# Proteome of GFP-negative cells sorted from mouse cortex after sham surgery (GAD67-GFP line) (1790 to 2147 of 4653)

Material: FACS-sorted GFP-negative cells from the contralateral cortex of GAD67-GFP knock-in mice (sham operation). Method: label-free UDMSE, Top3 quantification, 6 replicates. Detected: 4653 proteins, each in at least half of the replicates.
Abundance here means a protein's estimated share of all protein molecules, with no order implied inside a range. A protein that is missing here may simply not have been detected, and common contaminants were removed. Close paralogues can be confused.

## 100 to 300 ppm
* A2ml1 (Alpha-2-macroglobulin-like protein 1)
* Aars1 (Alanine--tRNA ligase, cytoplasmic)
* Abca13 (ATP-binding cassette sub-family A member 13)
* Abcc12 (ATP-binding cassette sub-family C member 12)
* Abce1 (ATP-binding cassette sub-family E member 1)
* Abhd3 (Phospholipase ABHD3)
* Abl1 (Tyrosine-protein kinase ABL1)
* Acbd3 (Golgi resident protein GCP60)
* Aco1 (Cytoplasmic aconitate hydratase)
* Acsl1 (Long-chain-fatty-acid--CoA ligase 1)
* Acsl3 (Fatty acid CoA ligase Acsl3)
* Acss1 (Acetyl-coenzyme A synthetase 2-like, mitochondrial)
* Actbl2 (Beta-actin-like protein 2)
* Acyp1 (Acylphosphatase-1)
* Adam10 (Disintegrin and metalloproteinase domain-containing protein 10)
* Adam17 (Disintegrin and metalloproteinase domain-containing protein 17)
* Akap8 (A-kinase anchor protein 8)
* Akap8l (A-kinase anchor protein 8-like)
* Aldh18a1 (Delta-1-pyrroline-5-carboxylate synthase)
* Aldh1a2 (Retinal dehydrogenase 2)
* Aldh4a1 (Delta-1-pyrroline-5-carboxylate dehydrogenase, mitochondrial)
* Ap2m1 (AP-2 complex subunit mu)
* Apbb1ip (Amyloid beta A4 precursor protein-binding family B member 1-interacting protein)
* Apc2 (Adenomatous polyposis coli protein 2)
* Apob (Apolipoprotein B-100)
* Apoo (MICOS complex subunit Mic26)
* Apool (MICOS complex subunit Mic27)
* Arap1 (Arf-GAP with Rho-GAP domain, ANK repeat and PH domain-containing protein 1)
* Arfgap2 (ADP-ribosylation factor GTPase-activating protein 2)
* Arfgef3 (Brefeldin A-inhibited guanine nucleotide-exchange protein 3)
* Arhgap45 (Rho GTPase-activating protein 45)
* Arpc5l (Actin-related protein 2/3 complex subunit 5-like protein)
* Aspa (Aspartoacylase)
* Astn2 (Astrotactin-2)
* Atp12a (Potassium-transporting ATPase alpha chain 2)
* Atp2a3 (Sarcoplasmic/endoplasmic reticulum calcium ATPase 3)
* Atp2b1 (Plasma membrane calcium-transporting ATPase 1)
* Atp6v0a1 (V-type proton ATPase 116 kDa subunit a 1)
* Atp6v1g2 (V-type proton ATPase subunit G 2)
* Atxn10 (Ataxin-10)
* Bphl (Serine hydrolase BPHL)
* Bri3bp (BRI3-binding protein)
* Brms1l (Breast cancer metastasis-suppressor 1-like protein)
* Bsn (Protein bassoon)
* Bzw1 (eIF5-mimic protein 2)
* C2cd3 (C2 domain-containing protein 3)
* C5 (Complement C5)
* Cacna1c (Voltage-dependent L-type calcium channel subunit alpha-1C)
* Camsap1 (Calmodulin-regulated spectrin-associated protein 1)
* Capg (Macrophage-capping protein)
* Casp3 (Caspase-3)
* Ccdc158 (Coiled-coil domain-containing protein 158)
* Ccdc18 (Coiled-coil domain-containing protein 18)
* Ccdc22 (Coiled-coil domain-containing protein 22)
* Ccnb3 (G2/mitotic-specific cyclin-B3)
* Cdkn1b (Cyclin-dependent kinase inhibitor 1B)
* Cdkn2aip (CDKN2A-interacting protein)
* Cep78 (Centrosomal protein of 78 kDa)
* Cetn2 (Centrin-2)
* Cfdp1 (Craniofacial development protein 1)
* Chd5 (Chromodomain-helicase-DNA-binding protein 5)
* Ckmt2 (Creatine kinase S-type, mitochondrial)
* Clasp1 (CLIP-associating protein 1)
* Cluh (Clustered mitochondria protein homolog)
* Cnpy3 (Protein canopy homolog 3)
* Cog1 (Conserved oligomeric Golgi complex subunit 1)
* Col11a2 (Collagen alpha-2(XI) chain)
* Commd1 (COMM domain-containing protein 1)
* Copg1 (Coatomer subunit gamma-1)
* Copz1 (Coatomer subunit zeta-1)
* Coro7 (Coronin-7)
* Cpe (Carboxypeptidase E)
* Cpsf2 (Cleavage and polyadenylation specificity factor subunit 2)
* Cpsf3 (Cleavage and polyadenylation specificity factor subunit 3)
* Cpsf7 (Cleavage and polyadenylation specificity factor subunit 7)
* Crk (Adapter molecule crk)
* Crot (Peroxisomal carnitine O-octanoyltransferase)
* Cryba4 (Beta-crystallin A4)
* Cspp1 (Centrosome and spindle pole associated protein 1)
* Cul5 (Cullin-5)
* D1Pas1 (Putative ATP-dependent RNA helicase Pl10)
* Ddb1 (DNA damage-binding protein 1)
* Ddx6 (Probable ATP-dependent RNA helicase DDX6)
* Def6 (Differentially expressed in FDCP 6)
* Deup1 (Deuterosome assembly protein 1)
* Dhrs7 (Dehydrogenase/reductase SDR family member 7)
* Diablo (Diablo IAP-binding mitochondrial protein)
* Diaph3 (Protein diaphanous homolog 3)
* Dip2b (Disco-interacting protein 2 homolog B)
* Dkc1 (H/ACA ribonucleoprotein complex subunit DKC1)
* Dnaja2 (DnaJ homolog subfamily A member 2)
* Dnajc7 (DnaJ homolog subfamily C member 7)
* Dock8 (Dedicator of cytokinesis protein 8)
* Dr1 (Protein Dr1)
* Echdc1 (Ethylmalonyl-CoA decarboxylase)
* Eif2s3y (Eukaryotic translation initiation factor 2 subunit 3, Y-linked)
* Eif3b (Eukaryotic translation initiation factor 3 subunit B)
* Eif3l (Eukaryotic translation initiation factor 3 subunit L)
* Eif5 (Eukaryotic translation initiation factor 5)
* Eloc (Elongin-C)
* Elp1 (Elongator complex protein 1)
* Emc3 (ER membrane protein complex subunit 3)
* Emc8 (ER membrane protein complex subunit 8)
* Entpd1 (Ectonucleoside triphosphate diphosphohydrolase 1)
* Erap1 (Endoplasmic reticulum aminopeptidase 1)
* Ermn (Ermin)
* Espl1 (Separin)
* Esyt1 (Extended synaptotagmin-1)
* Esyt2 (Extended synaptotagmin-2)
* Evpl (Envoplakin)
* F11r (Junctional adhesion molecule A)
* F5 (Coagulation factor V)
* Fahd1 (Oxaloacetate tautomerase FAHD1, mitochondrial)
* Fam98a (Protein FAM98A)
* Farp1 (FERM, ARHGEF and pleckstrin domain-containing protein 1)
* Fbxo2 (F-box only protein 2)
* Fech (Ferrochelatase, mitochondrial)
* Fip1l1 (Pre-mRNA 3'-end-processing factor FIP1)
* Flna (Filamin-A)
* Flt1 (Vascular endothelial growth factor receptor 1)
* Fsd1l (FSD1-like protein)
* Fth1 (Ferritin heavy chain)
* Fxr1 (RNA-binding protein FXR1)
* Gab1 (GRB2-associated-binding protein 1)
* Ganc (Neutral alpha-glucosidase C)
* Gar1 (H/ACA ribonucleoprotein complex subunit 1)
* Gas2l2 (GAS2-like protein 2)
* Gfer (FAD-linked sulfhydryl oxidase ALR)
* Gldc (Glycine dehydrogenase (decarboxylating), mitochondrial)
* Glo1 (Lactoylglutathione lyase)
* Gmps (GMP synthase [glutamine-hydrolyzing])
* Gstk1 (Glutathione S-transferase kappa 1)
* Gstm7 (Glutathione S-transferase Mu 7)
* Gsto1 (Glutathione S-transferase omega-1)
* Gtf2f1 (General transcription factor IIF subunit 1)
* Hccs (Holocytochrome c-type synthase)
* Hdhd2 (Haloacid dehalogenase-like hydrolase domain-containing protein 2)
* Heatr5b (HEAT repeat-containing protein 5B)
* Hepacam (Hepatic and glial cell adhesion molecule)
* Hgs (Hepatocyte growth factor-regulated tyrosine kinase substrate)
* Hk3 (Hexokinase-3)
* Hmg20a (High mobility group protein 20A)
* Hook3 (Protein Hook homolog 3)
* Hsd17b11 (Estradiol 17-beta-dehydrogenase 11)
* Hspb1 (Heat shock protein beta-1)
* Htt (Huntingtin)
* Ifih1 (Interferon-induced helicase C domain-containing protein 1)
* Ilk (Scaffold protein ILK)
* Ipo7 (Importin-7)
* Iqgap1 (Ras GTPase-activating-like protein IQGAP1)
* Irf2bp2 (Interferon regulatory factor 2-binding protein 2)
* Itpa (Inosine triphosphate pyrophosphatase)
* Kcnb2 (Potassium voltage-gated channel subfamily B member 2)
* Kcnq2 (Potassium voltage-gated channel subfamily KQT member 2)
* Kiaa0319 (Dyslexia-associated protein KIAA0319 homolog)
* Kif13a (Kinesin-like protein KIF13A)
* Kif20b (Kinesin-like protein KIF20B)
* Kif27 (Kinesin-like protein KIF27)
* Krt19 (Keratin, type I cytoskeletal 19)
* Lamb2 (Laminin subunit beta-2)
* Lrp1b (Low-density lipoprotein receptor-related protein 1B)
* Lrpap1 (Alpha-2-macroglobulin receptor-associated protein)
* Lsm12 (Protein LSM12)
* Lsm14a (Protein LSM14 homolog A)
* Lsm7 (U6 snRNA-associated Sm-like protein LSm7)
* Lzic (Protein LZIC)
* Madd (MAP kinase-activating death domain protein)
* Marcksl1 (MARCKS-related protein)
* Marf1 (Meiosis regulator and mRNA stability factor 1)
* Mast2 (Microtubule-associated serine/threonine-protein kinase 2)
* Mast4 (Microtubule-associated serine/threonine-protein kinase 4)
* Mccc1 (Methylcrotonoyl-CoA carboxylase subunit alpha, mitochondrial)
* Mcm3ap (Germinal-center associated nuclear protein)
* Mgll (Monoglyceride lipase)
* Micall1 (MICAL-like protein 1)
* Mtch2 (Mitochondrial carrier homolog 2)
* Mtcl1 (Microtubule cross-linking factor 1)
* Mtcl2 (Microtubule cross-linking factor 2)
* Myg1 (MYG1 exonuclease)
* Myh1 (Myosin-1)
* Myh4 (Myosin-4)
* Mylk (Myosin light chain kinase, smooth muscle)
* Myo7b (Unconventional myosin-VIIb)
* Myo9a (Unconventional myosin-IXa)
* Myo9b (Unconventional myosin-IXb)
* Nans (N-acetylneuraminate-9-phosphate synthase)
* Nars1 (Asparagine--tRNA ligase, cytoplasmic)
* Nasp (Nuclear autoantigenic sperm protein)
* Nav3 (Neuron navigator 3)
* Ncam1 (Neural cell adhesion molecule 1)
* Ncbp2 (Nuclear cap-binding protein subunit 2)
* Ncf1 (Neutrophil cytosol factor 1)
* Nckap1l (Nck-associated protein 1-like)
* Ncln (BOS complex subunit NCLN)
* Ncor1 (Nuclear receptor corepressor 1)
* Nemf (Ribosome quality control complex subunit NEMF)
* Nol6 (Nucleolar protein 6)
* Nrap (Nebulin-related-anchoring protein)
* Nup50 (Nuclear pore complex protein Nup50)
* Nup85 (Nuclear pore complex protein Nup85)
* Nwd2 (NACHT and WD repeat domain-containing protein 2)
* Nxf1 (Nuclear RNA export factor 1)
* Ociad1 (OCIA domain-containing protein 1)
* Ogt (UDP-N-acetylglucosamine--peptide N-acetylglucosaminyltransferase 110 kDa subunit)
* Opa1 (Dynamin-like GTPase OPA1, mitochondrial)
* Osbp (Oxysterol-binding protein 1)
* Osgep (tRNA N6-adenosine threonylcarbamoyltransferase)
* Ostc (Oligosaccharyltransferase complex subunit OSTC)
* P2rx7 (P2X purinoceptor 7)
* Paip1 (Polyadenylate-binding protein-interacting protein 1)
* Palmd (Palmdelphin)
* Pard3 (Partitioning defective 3 homolog)
* Parvg (Gamma-parvin)
* Pcare (Photoreceptor cilium actin regulator)
* Pcmt1 (Protein-L-isoaspartate(D-aspartate) O-methyltransferase)
* Pcyox1 (Prenylcysteine oxidase 1)
* Pdzrn3 (E3 ubiquitin-protein ligase PDZRN3)
* Pfdn6 (Prefoldin subunit 6)
* Pgrmc2 (Membrane-associated progesterone receptor component 2)
* Phkb (Phosphorylase b kinase regulatory subunit beta)
* Phldb1 (Pleckstrin homology-like domain family B member 1)
* Phldb2 (Pleckstrin homology-like domain family B member 2)
* Phyhd1 (Phytanoyl-CoA dioxygenase domain-containing protein 1)
* Pikfyve (1-phosphatidylinositol 3-phosphate 5-kinase)
* Pkn3 (Serine/threonine-protein kinase N3)
* Plce1 (1-phosphatidylinositol 4,5-bisphosphate phosphodiesterase epsilon-1)
* Plcg2 (1-phosphatidylinositol 4,5-bisphosphate phosphodiesterase gamma-2)
* Plekha1 (Pleckstrin homology domain-containing family A member 1)
* Plgrkt (Plasminogen receptor (KT))
* Plpbp (Pyridoxal phosphate homeostasis protein)
* Plxna4 (Plexin-A4)
* Pmm2 (Phosphomannomutase 2)
* Pnkp (Bifunctional polynucleotide phosphatase/kinase)
* Poln (DNA polymerase nu)
* Polr2e (DNA-directed RNA polymerases I, II, and III subunit RPABC1)
* Pon3 (Serum paraoxonase/lactonase 3)
* Por (NADPH--cytochrome P450 reductase)
* Ppid (Peptidyl-prolyl cis-trans isomerase D)
* Ppig (Peptidyl-prolyl cis-trans isomerase G)
* Ppil4 (Peptidyl-prolyl cis-trans isomerase-like 4)
* Ppip5k1 (Inositol hexakisphosphate and diphosphoinositol-pentakisphosphate kinase 1)
* Ppp1r21 (Protein phosphatase 1 regulatory subunit 21)
* Ppp2r2a (Serine/threonine-protein phosphatase 2A 55 kDa regulatory subunit B alpha isoform)
* Ppp4r2 (Serine/threonine-protein phosphatase 4 regulatory subunit 2)
* Prkar2a (cAMP-dependent protein kinase type II-alpha regulatory subunit)
* Prkra (Interferon-inducible double-stranded RNA-dependent protein kinase activator A)
* Prodh (Proline dehydrogenase 1, mitochondrial)
* Prpf31 (U4/U6 small nuclear ribonucleoprotein Prp31)
* Prpf4 (U4/U6 small nuclear ribonucleoprotein Prp4)
* Prpf6 (Pre-mRNA-processing factor 6)
* Prps1 (Ribose-phosphate pyrophosphokinase 1)
* Psmd7 (26S proteasome non-ATPase regulatory subunit 7)
* Ptpn11 (Tyrosine-protein phosphatase non-receptor type 11)
* Ptrh2 (Peptidyl-tRNA hydrolase 2, mitochondrial)
* Pum3 (Pumilio homolog 3)
* Pygl (Glycogen phosphorylase, liver form)
* Q8C3W1 (Uncharacterized protein C1orf198 homolog)
* Rab3b (Ras-related protein Rab-3B)
* Rabep2 (Rab GTPase-binding effector protein 2)
* Ralgapa1 (Ral GTPase-activating protein subunit alpha-1)
* Rangap1 (Ran GTPase-activating protein 1)
* Rbbp7 (Histone-binding protein RBBP7)
* Rbm17 (Splicing factor 45)
* Rbp1 (Retinol-binding protein 1)
* Rbx1 (E3 ubiquitin-protein ligase RBX1)
* Rcn1 (Reticulocalbin-1)
* Rer1 (Protein RER1)
* Rlbp1 (Retinaldehyde-binding protein 1)
* Rnf17 (RING finger protein 17)
* Rnf20 (E3 ubiquitin-protein ligase BRE1A)
* Rnmt (mRNA cap guanine-N(7) methyltransferase)
* Rnps1 (RNA-binding protein with serine-rich domain 1)
* Rpl21 (Large ribosomal subunit protein eL21)
* Rpl23 (Large ribosomal subunit protein uL14)
* Rplp2 (Large ribosomal subunit protein P2)
* Rprd1b (Regulation of nuclear pre-mRNA domain-containing protein 1B)
* Rps6ka1 (Ribosomal protein S6 kinase alpha-1)
* Rras (Ras-related protein R-Ras)
* Rsu1 (Ras suppressor protein 1)
* Rtn3 (Reticulon-3)
* Samm50 (Sorting and assembly machinery component 50 homolog)
* Sars1 (Serine--tRNA ligase, cytoplasmic)
* Sbds (Ribosome maturation protein SBDS)
* Scn9a (Sodium channel protein type 9 subunit alpha)
* Sec23a (Protein transport protein Sec23A)
* Sec61a1 (Protein transport protein Sec61 subunit alpha isoform 1)
* Senp6 (Sentrin-specific protease 6)
* Septin5 (Septin-5)
* Serpinb6 (Serpin B6)
* Setdb1 (Histone-lysine N-methyltransferase SETDB1)
* Sh3bgrl (Adapter Sh3bgrl)
* Shank1 (SH3 and multiple ankyrin repeat domains protein 1)
* Shroom3 (Protein Shroom3)
* Slu7 (Pre-mRNA-splicing factor SLU7)
* Smap2 (Stromal membrane-associated protein 2)
* Smarca1 (SWI/SNF-related matrix-associated actin-dependent regulator of chromatin subfamily A member 1)
* Smarca2 (SWI/SNF-related matrix-associated actin-dependent regulator of chromatin subfamily A member 2)
* Smarca4 (SWI/SNF-related matrix-associated actin-dependent regulator of chromatin subfamily A member 4)
* Smarcd1 (SWI/SNF-related matrix-associated actin-dependent regulator of chromatin subfamily D member 1)
* Smg1 (Serine/threonine-protein kinase SMG1)
* Snx7 (Sorting nexin-7)
* Son (Protein SON)
* Sp100 (Nuclear autoantigen Sp-100)
* Srp68 (Signal recognition particle subunit SRP68)
* Srprb (Signal recognition particle receptor subunit beta)
* Srsf6 (Serine/arginine-rich splicing factor 6)
* Stag1 (Cohesin subunit SA-1)
* Stoml2 (Stomatin-like protein 2, mitochondrial)
* Strbp (Spermatid perinuclear RNA-binding protein)
* Sugt1 (Protein SGT1 homolog)
* Supt5h (Transcription elongation factor SPT5)
* Supt6h (Transcription elongation factor SPT6)
* Surf6 (Surfeit locus protein 6)
* Svil (Supervillin)
* Swap70 (Switch-associated protein 70)
* Tbcd (Tubulin-specific chaperone D)
* Tbl1xr1 (F-box-like/WD repeat-containing protein TBL1XR1)
* Tcof1 (Treacle protein)
* Tmed4 (Transmembrane emp24 domain-containing protein 4)
* Tmx1 (Thioredoxin-related transmembrane protein 1)
* Tns3 (Tensin-3)
* Tpm2 (Tropomyosin beta chain)
* Trappc12 (Trafficking protein particle complex subunit 12)
* Trnt1 (CCA tRNA nucleotidyltransferase 1, mitochondrial)
* Trpc7 (Short transient receptor potential channel 7)
* Trpm6 (Transient receptor potential cation channel subfamily M member 6)
* Tshz1 (Teashirt homolog 1)
* Ttc28 (Tetratricopeptide repeat protein 28)
* Tubb3 (Tubulin beta-3 chain)
* Txlna (Alpha-taxilin)
* Txndc12 (Thioredoxin domain-containing protein 12)
* Ubap2 (Ubiquitin-associated protein 2)
* Ube2v1 (Ubiquitin-conjugating enzyme E2 variant 1)
* Ube2v2 (Ubiquitin-conjugating enzyme E2 variant 2)
* Usp14 (Ubiquitin carboxyl-terminal hydrolase 14)
* Usp7 (Ubiquitin carboxyl-terminal hydrolase 7)
* Vav1 (Proto-oncogene vav)
* Vbp1 (Prefoldin subunit 3)
* Virma (Protein virilizer homolog)
* Vkorc1 (Vitamin K epoxide reductase complex subunit 1)
* Vps28 (Vacuolar protein sorting-associated protein 28 homolog)
* Vwa3a (von Willebrand factor A domain-containing protein 3A)
* Vwa8 (von Willebrand factor A domain-containing protein 8)
* Wbp2 (WW domain-binding protein 2)
* Wdr47 (WD repeat-containing protein 47)
* Wdr5 (WD repeat-containing protein 5)
* Wnk1 (Serine/threonine-protein kinase WNK1)
* Xrcc5 (X-ray repair cross-complementing protein 5)
* Xrn2 (5'-3' exoribonuclease 2)
* Yars1 (Tyrosine--tRNA ligase, cytoplasmic)
* Ybx2 (Y-box-binding protein 2)
* Zbtb49 (Zinc finger and BTB domain-containing protein 49)
* Zc3h18 (Zinc finger CCCH domain-containing protein 18)
* Zc3hc1 (Zinc finger C3HC-type protein 1)
* Zeb1 (Zinc finger E-box-binding homeobox 1)
* Zmpste24 (CAAX prenyl protease 1 homolog)
* Znf22 (Zinc finger protein 22)
* Zzef1 (Zinc finger ZZ-type and EF-hand domain-containing protein 1)